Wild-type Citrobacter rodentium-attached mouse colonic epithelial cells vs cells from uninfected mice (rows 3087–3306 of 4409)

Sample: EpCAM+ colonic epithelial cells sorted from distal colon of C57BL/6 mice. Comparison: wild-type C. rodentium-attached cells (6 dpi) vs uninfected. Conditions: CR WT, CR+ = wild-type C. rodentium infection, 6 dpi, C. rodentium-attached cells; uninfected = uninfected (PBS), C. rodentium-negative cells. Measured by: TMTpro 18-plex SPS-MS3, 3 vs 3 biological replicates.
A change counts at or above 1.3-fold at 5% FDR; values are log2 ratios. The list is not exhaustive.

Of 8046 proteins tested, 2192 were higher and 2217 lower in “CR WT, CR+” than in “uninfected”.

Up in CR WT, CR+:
gene_name	accession	description	log2_ratio	replicates_agreeing
Dcaf13	Q6PAC3	DDB1- and CUL4-associated factor 13	+0.7	3/3
Ikbip	Q9DBZ1	Inhibitor of nuclear factor kappa-B kinase-interacting protein	+0.7	3/3
Glce	Q9EPS3	D-glucuronyl C5-epimerase	+0.7	3/3
Polr1b	P70700	DNA-directed RNA polymerase I subunit RPA2	+0.7	3/3
Slc39a11	Q8BWY7	Zinc transporter ZIP11	+0.7	3/3
Nsdhl	Q9R1J0	Sterol-4-alpha-carboxylate 3-dehydrogenase, decarboxylating	+0.7	3/3
Rrp1	P56183	Ribosomal RNA processing protein 1 homolog A	+0.7	3/3
Itih1	Q61702	Inter-alpha-trypsin inhibitor heavy chain H1	+0.7	3/3
Slc25a17	O70579	Peroxisomal membrane protein PMP34	+0.7	3/3
Irf6	P97431	Interferon regulatory factor 6	+0.7	3/3
Klhl22	Q99JN2	Kelch-like protein 22	+0.7	3/3
Nop14	Q8R3N1	Nucleolar protein 14	+0.7	3/3
Eri1	Q7TMF2	3'-5' exoribonuclease 1	+0.7	3/3
Cnn2	Q08093	Calponin-2	+0.7	3/3
Fnbp4	Q6ZQ03	Formin-binding protein 4	+0.7	3/3
Plscr1	Q9JJ00	Phospholipid scramblase 1	+0.7	3/3
Sigmar1	O55242	Sigma non-opioid intracellular receptor 1	+0.7	3/3
Utp4	Q8R2N2	U3 small nucleolar RNA-associated protein 4 homolog	+0.7	3/3
Muc2	Q80Z19	Mucin-2	+0.7	3/3
Blzf1	Q8R2X8	Golgin-45	+0.7	3/3
Rrp1b	Q91YK2	Ribosomal RNA processing protein 1 homolog B	+0.6	3/3
Cnn1	Q08091	Calponin-1	+0.6	3/3
Pgam5	Q8BX10	Serine/threonine-protein phosphatase PGAM5, mitochondrial	+0.6	3/3
Hyou1	Q9JKR6	Hypoxia up-regulated protein 1	+0.6	3/3
Zbtb33	Q8BN78	Transcriptional regulator Kaiso	+0.6	3/3
Dcaf5	Q80T85	DDB1- and CUL4-associated factor 5	+0.6	3/3
Ino80d	Q66JY2	INO80 complex subunit D	+0.6	3/3
Lpcat2	Q8BYI6	Lysophosphatidylcholine acyltransferase 2	+0.6	3/3
Syne3	Q4FZC9	Nesprin-3	+0.6	3/3
Sidt1	Q6AXF6	SID1 transmembrane family member 1	+0.6	3/3
Cenpe	Q6RT24	Centromere-associated protein E	+0.6	3/3
Adam9	Q61072	Disintegrin and metalloproteinase domain-containing protein 9	+0.6	3/3
Ddx27	Q921N6	Probable ATP-dependent RNA helicase DDX27	+0.6	3/3
Ppan	Q91YU8	Suppressor of SWI4 1 homolog	+0.6	3/3
Ucp2	P70406	Dicarboxylate carrier UCP2	+0.6	3/3
Pum3	Q8BKS9	Pumilio homolog 3	+0.6	3/3
Tcf20	Q9EPQ8	Transcription factor 20	+0.6	3/3
Rps27a	P62983	Ubiquitin-ribosomal protein eS31 fusion protein	+0.6	3/3
Hspa12a	Q8K0U4	Heat shock 70 kDa protein 12A	+0.6	3/3
Dusp11	Q6NXK5	RNA/RNP complex-1-interacting phosphatase	+0.6	3/3
Slfn9	B1ARD6	Schlafen family member 9	+0.6	3/3
Tmem63a	Q91YT8	Mechanosensitive cation channel TMEM63A	+0.6	3/3
Fam118b	Q8C569	Protein FAM118B	+0.6	3/3
Eral1	Q9CZU4	GTPase Era, mitochondrial	+0.6	3/3
Imp4	Q8VHZ7	U3 small nucleolar ribonucleoprotein protein IMP4	+0.6	3/3
Prdx4	O08807	Peroxiredoxin-4	+0.6	3/3
Nol7	Q9D7Z3	U3 small nucleolar RNA-associated protein NOL7	+0.6	3/3
Slc35f5	Q8R314	Solute carrier family 35 member F5	+0.6	3/3
Nkrf	Q8BY02	NF-kappa-B-repressing factor	+0.6	3/3
Smarca4	Q3TKT4	SWI/SNF-related matrix-associated actin-dependent regulator of chromatin subfamily A member 4	+0.6	3/3
Med29	Q9DB91	Mediator of RNA polymerase II transcription subunit 29	+0.6	3/3
B4gat1	Q8BWP8	Beta-1,4-glucuronyltransferase 1	+0.6	3/3
Rreb1	Q3UH06	Ras-responsive element-binding protein 1	+0.6	3/3
Larp1	Q6ZQ58	La-related protein 1	+0.6	3/3
Zcchc7	B1AX39	Zinc finger CCHC domain-containing protein 7	+0.6	3/3
Ercc6l	Q8BHK9	DNA excision repair protein ERCC-6-like	+0.6	3/3
Ints9	Q8K114	Integrator complex subunit 9	+0.6	3/3
Nufip1	Q9QXX8	FMR1-interacting protein NUFIP1	+0.6	3/3
Ccdc12	Q8R344	Coiled-coil domain-containing protein 12	+0.6	3/3
Cebpz	P53569	CCAAT/enhancer-binding protein zeta	+0.6	3/3
Zdhhc9	P59268	Palmitoyltransferase ZDHHC9	+0.6	3/3
Fam3d	P97805	Protein FAM3D	+0.6	3/3
Oasl2	Q9Z2F2	2'-5'-oligoadenylate synthase-like protein 2	+0.6	3/3
Sel1l3	Q80TS8	Protein sel-1 homolog 3	+0.6	3/3
Nek6	Q9ES70	Serine/threonine-protein kinase Nek6	+0.6	3/3
Ogfod1	Q3U0K8	Prolyl 3-hydroxylase OGFOD1	+0.6	3/3
Xdh	Q00519	Xanthine dehydrogenase/oxidase	+0.6	3/3
Plch1	Q4KWH5	1-phosphatidylinositol 4,5-bisphosphate phosphodiesterase eta-1	+0.6	3/3
Galnt1	O08912	Polypeptide N-acetylgalactosaminyltransferase 1	+0.6	3/3
Gpld1	O70362	Phosphatidylinositol-glycan-specific phospholipase D	+0.6	3/3
Mief2	Q5NCS9	Mitochondrial dynamics protein MID49	+0.6	3/3
Cemip2	Q5FWI3	Cell surface hyaluronidase	+0.6	3/3
Urb1	Q571H0	Nucleolar pre-ribosomal-associated protein 1	+0.6	3/3
Akap8	Q9DBR0	A-kinase anchor protein 8	+0.6	3/3
Itgb4	A2A863	Integrin beta-4	+0.6	3/3
Rbfox2	Q8BP71	RNA binding protein fox-1 homolog 2	+0.6	3/3
Dnajb14	Q149L6	DnaJ homolog subfamily B member 14	+0.6	3/3
Mybbp1a	Q7TPV4	Myb-binding protein 1A	+0.6	3/3
Acbd5	Q5XG73	Acyl-CoA-binding domain-containing protein 5	+0.6	3/3
Ubxn8	Q9QZ49	UBX domain-containing protein 8	+0.6	3/3
Aggf1	Q7TN31	Angiogenic factor with G patch and FHA domains 1	+0.6	3/3
Rrs1	Q9CYH6	Ribosome biogenesis regulatory protein homolog	+0.6	3/3
Oas2	E9Q9A9	2'-5'-oligoadenylate synthase 2	+0.6	3/3
Utp15	Q8C7V3	U3 small nucleolar RNA-associated protein 15 homolog	+0.6	3/3
Q3U6N9	Q3U6N9	UPF0488 protein C8orf33 homolog	+0.6	3/3
Srebf2	Q3U1N2	Sterol regulatory element-binding protein 2	+0.6	3/3
Zcchc8	Q9CYA6	Zinc finger CCHC domain-containing protein 8	+0.6	3/3
Polrmt	Q8BKF1	DNA-directed RNA polymerase, mitochondrial	+0.6	3/3
Tet3	Q8BG87	Methylcytosine dioxygenase TET3	+0.6	3/3
Usp42	B2RQC2	Ubiquitin carboxyl-terminal hydrolase 42	+0.6	3/3
Trim33	Q99PP7	E3 ubiquitin-protein ligase TRIM33	+0.6	3/3
Sfswap	Q3USH5	Splicing factor, suppressor of white-apricot homolog	+0.6	3/3
Lgr4	A2ARI4	Leucine-rich repeat-containing G-protein coupled receptor 4	+0.6	3/3
Rpf2	Q9JJ80	Ribosome production factor 2 homolog	+0.6	3/3
Sdf2l1	Q9ESP1	Stromal cell-derived factor 2-like protein 1	+0.6	3/3
Rnf149	Q3U2C5	E3 ubiquitin-protein ligase RNF149	+0.6	3/3
Fbxo11	Q7TPD1	F-box only protein 11	+0.6	3/3
C4b	P01029	Complement C4-B	+0.6	3/3
Zdhhc20	Q5Y5T1	Palmitoyltransferase ZDHHC20	+0.6	3/3
Cdk12	Q14AX6	Cyclin-dependent kinase 12	+0.6	3/3
Rpl7l1	Q9D8M4	Large ribosomal subunit protein uL30-like 1	+0.6	3/3
Prim1	P20664	DNA primase small subunit	+0.6	3/3
Sppl2b	Q3TD49	Signal peptide peptidase-like 2B	+0.6	3/3
Hdac3	O88895	Histone deacetylase 3	+0.6	3/3
Slc37a1	Q8R070	Glucose-6-phosphate exchanger SLC37A1	+0.6	3/3
Specc1l	Q2KN98	Cytospin-A	+0.6	3/3
Poglut2	Q9JHP7	Protein O-glucosyltransferase 2	+0.6	3/3
Gatad2a	Q8CHY6	Transcriptional repressor p66 alpha	+0.6	3/3
Noa1	Q9JJG9	Nitric oxide-associated protein 1	+0.6	3/3
Cd44	P15379	CD44 antigen	+0.6	3/3

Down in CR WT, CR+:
gene	protein_id	description	log2_ratio	replicates_agreeing
Cpeb2	Q812E0	Cytoplasmic polyadenylation element-binding protein 2	-0.6	3/3
Dus3l	Q91XI1	tRNA-dihydrouridine(47) synthase [NAD(P)(+)]-like	-0.6	3/3
Grhpr	Q91Z53	Glyoxylate reductase/hydroxypyruvate reductase	-0.6	3/3
Sec23ip	Q6NZC7	SEC23-interacting protein	-0.6	3/3
Itga1	Q3V3R4	Integrin alpha-1	-0.6	3/3
Cmc2	Q8K199	COX assembly mitochondrial protein 2 homolog	-0.6	3/3
Aga	Q64191	N(4)-(beta-N-acetylglucosaminyl)-L-asparaginase	-0.6	3/3
Uqcrc2	Q9DB77	Cytochrome b-c1 complex subunit 2, mitochondrial	-0.6	3/3
Arvcf	P98203	Splicing regulator ARVCF	-0.6	3/3
Prelid3b	Q9CYY7	PRELI domain containing protein 3B	-0.6	3/3
Exoc6	Q8R313	Exocyst complex component 6	-0.6	3/3
Atp6v1a	P50516	V-type proton ATPase catalytic subunit A	-0.6	3/3
Uqcrfs1	Q9CR68	Cytochrome b-c1 complex subunit Rieske, mitochondrial	-0.6	3/3
Fer	P70451	Tyrosine-protein kinase Fer	-0.6	3/3
Edf1	Q9JMG1	Endothelial differentiation-related factor 1	-0.6	3/3
Ralgapa2	A3KGS3	Ral GTPase-activating protein subunit alpha-2	-0.6	3/3
Bnip5	Q8CC96	Protein BNIP5	-0.6	3/3
Bsg	P18572	Basigin	-0.6	3/3
Vat1	Q62465	Synaptic vesicle membrane protein VAT-1 homolog	-0.6	3/3
H3-3a	P84244	Histone H3.3	-0.6	3/3
Actr1b	Q8R5C5	Beta-centractin	-0.6	3/3
Cggbp1	Q8BHG9	CGG triplet repeat-binding protein 1	-0.6	3/3
Me2	Q99KE1	NAD-dependent malic enzyme, mitochondrial	-0.6	3/3
Smg6	P61406	Telomerase-binding protein EST1A	-0.6	3/3
Snx2	Q9CWK8	Sorting nexin-2	-0.6	3/3
Pelo	Q80X73	Protein pelota homolog	-0.6	3/3
Pcyox1	Q9CQF9	Prenylcysteine oxidase 1	-0.6	3/3
Upf2	A2AT37	Regulator of nonsense transcripts 2	-0.6	3/3
Sfn	O70456	14-3-3 protein sigma	-0.6	3/3
Fbxo6	Q9QZN4	F-box only protein 6	-0.6	3/3
Atp5po	Q9DB20	ATP synthase peripheral stalk subunit OSCP, mitochondrial	-0.6	3/3
Dop1b	Q3UHQ6	Protein DOP1B	-0.6	3/3
Lrba	Q9ESE1	Lipopolysaccharide-responsive and beige-like anchor protein	-0.6	3/3
Ubap2l	Q80X50	Ubiquitin-associated protein 2-like	-0.6	3/3
Borcs6	Q9D6W8	BLOC-1-related complex subunit 6	-0.6	3/3
Psd3	Q2PFD7	PH and SEC7 domain-containing protein 3	-0.6	3/3
Vps25	Q9CQ80	Vacuolar protein-sorting-associated protein 25	-0.6	3/3
Ephb3	P54754	Ephrin type-B receptor 3	-0.6	3/3
Ap3m1	Q9JKC8	AP-3 complex subunit mu-1	-0.6	3/3
Mtm1	Q9Z2C5	Myotubularin	-0.6	3/3
Pde8b	E9Q4S1	High affinity cAMP-specific and IBMX-insensitive 3',5'-cyclic phosphodiesterase 8B	-0.6	3/3
Ndufb1	P0DN34	NADH dehydrogenase [ubiquinone] 1 beta subcomplex subunit 1	-0.6	3/3
Cog2	Q921L5	Conserved oligomeric Golgi complex subunit 2	-0.6	3/3
Ptdss2	Q9Z1X2	Phosphatidylserine synthase 2	-0.6	3/3
Ndufb8	Q9D6J5	NADH dehydrogenase [ubiquinone] 1 beta subcomplex subunit 8, mitochondrial	-0.6	3/3
Selenoo	Q9DBC0	Protein adenylyltransferase SelO, mitochondrial	-0.6	3/3
Copb2	O55029	Coatomer subunit beta'	-0.6	3/3
Dnajc7	Q9QYI3	DnaJ homolog subfamily C member 7	-0.6	3/3
Nrp2	O35375	Neuropilin-2	-0.6	3/3
Acyp2	P56375	Acylphosphatase-2	-0.6	3/3
Cyc1	Q9D0M3	Cytochrome c1, heme protein, mitochondrial	-0.6	3/3
Ndufv2	Q9D6J6	NADH dehydrogenase [ubiquinone] flavoprotein 2, mitochondrial	-0.6	3/3
Mtmr7	Q9Z2C9	Phosphatidylinositol-3-phosphate phosphatase MTMR7	-0.6	3/3
Atp5mg	Q9CPQ8	ATP synthase F(0) complex subunit g, mitochondrial	-0.6	3/3
Mtres1	Q9CQF4	Mitochondrial transcription rescue factor 1	-0.6	3/3
Tubgcp4	Q9D4F8	Gamma-tubulin complex component 4	-0.6	3/3
Cog1	Q9Z160	Conserved oligomeric Golgi complex subunit 1	-0.6	3/3
Atp5f1b	P56480	ATP synthase F(1) complex catalytic subunit beta, mitochondrial	-0.6	3/3
Cox4i1	P19783	Cytochrome c oxidase subunit 4 isoform 1, mitochondrial	-0.6	3/3
Glrx3	Q9CQM9	Glutaredoxin-3	-0.6	3/3
Alkbh7	Q9D6Z0	Alpha-ketoglutarate-dependent dioxygenase alkB homolog 7, mitochondrial	-0.6	3/3
Uqcrb	Q9D855	Cytochrome b-c1 complex subunit 7	-0.6	3/3
Hmbox1	Q8BJA3	Homeobox-containing protein 1	-0.6	3/3
Lrp4	Q8VI56	Low-density lipoprotein receptor-related protein 4	-0.6	3/3
Abcc1	O35379	Multidrug resistance-associated protein 1	-0.6	3/3
Snupn	Q80W37	Snurportin-1	-0.6	3/3
C2cd5	Q7TPS5	C2 domain-containing protein 5	-0.6	3/3
Dvl2	Q60838	Segment polarity protein dishevelled homolog DVL-2	-0.6	3/3
FAM120A	Q6A0A9	Constitutive coactivator of PPAR-gamma-like protein 1	-0.6	3/3
Cdc42ep4	Q9JM96	Cdc42 effector protein 4	-0.6	3/3
Spon1	Q8VCC9	Spondin-1	-0.6	3/3
Pkp2	Q9CQ73	Plakophilin-2	-0.6	3/3
Nxpe2	Q3U095	NXPE family member 2	-0.6	3/3
Pfdn5	Q9WU28	Prefoldin subunit 5	-0.6	3/3
Hsd17b11	Q9EQ06	Estradiol 17-beta-dehydrogenase 11	-0.6	3/3
Cdhr5	Q8VHF2	Cadherin-related family member 5	-0.6	3/3
Stk39	Q9Z1W9	STE20/SPS1-related proline-alanine-rich protein kinase	-0.6	3/3
Sh3glb1	Q9JK48	Endophilin-B1	-0.6	3/3
Prkab1	Q9R078	5'-AMP-activated protein kinase subunit beta-1	-0.6	3/3
Plcb3	P51432	1-phosphatidylinositol 4,5-bisphosphate phosphodiesterase beta-3	-0.6	3/3
Cog3	Q8CI04	Conserved oligomeric Golgi complex subunit 3	-0.6	3/3
Zfyve26	Q5DU37	Zinc finger FYVE domain-containing protein 26	-0.6	3/3
Tmem41a	Q9D8U2	Transmembrane protein 41A	-0.6	3/3
Ugt1a1	Q63886	UDP-glucuronosyltransferase 1A1	-0.6	3/3
Pdhb	Q9D051	Pyruvate dehydrogenase E1 component subunit beta, mitochondrial	-0.6	3/3
Adss2	P46664	Adenylosuccinate synthetase isozyme 2	-0.6	3/3
Luzp1	Q8R4U7	Leucine zipper protein 1	-0.6	3/3
Fcho2	Q3UQN2	F-BAR domain only protein 2	-0.6	3/3
Rps12	P63323	Small ribosomal subunit protein eS12	-0.6	3/3
Nudt13	Q8JZU0	NAD(P)H pyrophosphatase NUDT13, mitochondrial	-0.6	3/3
Prkci	Q62074	Protein kinase C iota type	-0.6	3/3
Stx4	P70452	Syntaxin-4	-0.6	3/3
Fam210b	Q9D8B6	Protein FAM210B, mitochondrial	-0.6	3/3
Kras	P32883	GTPase KRas	-0.6	3/3
Entr1	A2AIW0	Endosome-associated-trafficking regulator 1	-0.6	3/3
Cdc42bpb	Q7TT50	Serine/threonine-protein kinase MRCK beta	-0.6	3/3
Cog7	Q3UM29	Conserved oligomeric Golgi complex subunit 7	-0.6	3/3
Phldb1	Q6PDH0	Pleckstrin homology-like domain family B member 1	-0.6	3/3
Dtymk	P97930	Thymidylate kinase	-0.6	3/3
Myo1a	O88329	Unconventional myosin-Ia	-0.6	3/3
Cse1l	Q9ERK4	Exportin-2	-0.6	3/3
Urgcp	Q5NCI0	Up-regulator of cell proliferation	-0.6	3/3
Kif21a	Q9QXL2	Kinesin-like protein KIF21A	-0.6	3/3
Cul7	Q8VE73	Cullin-7	-0.6	3/3
Cd9	P40240	CD9 antigen	-0.6	3/3
Epb41	P48193	Protein 4.1	-0.6	3/3
Arhgap18	Q8K0Q5	Rho GTPase-activating protein 18	-0.6	3/3
Copg2	Q9QXK3	Coatomer subunit gamma-2	-0.6	3/3
Fibp	Q9JI19	Acidic fibroblast growth factor intracellular-binding protein	-0.6	3/3
Lipt1	Q8VCM4	Lipoyl amidotransferase LIPT1, mitochondrial	-0.6	3/3